== aruG Arginine N-succinyltransferase in Pseudomonas putida [Q88EI3] ==

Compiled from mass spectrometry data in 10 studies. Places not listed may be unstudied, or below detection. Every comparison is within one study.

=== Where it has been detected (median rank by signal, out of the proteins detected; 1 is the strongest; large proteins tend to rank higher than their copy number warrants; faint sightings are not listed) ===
cultured cells: no. 820 of 1900 (10 studies, middle half 790 to 870)

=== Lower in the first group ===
Pseudomonas putida KT2440 strain HGL0638 cultured in M9 glucose medium | isoprenol vs no isoprenol | 2.7x (n=3)
Pseudomonas putida KT2440 strain HGL0640 cultured in M9 glucose medium | isoprenol vs no isoprenol | 1.7x (n=3)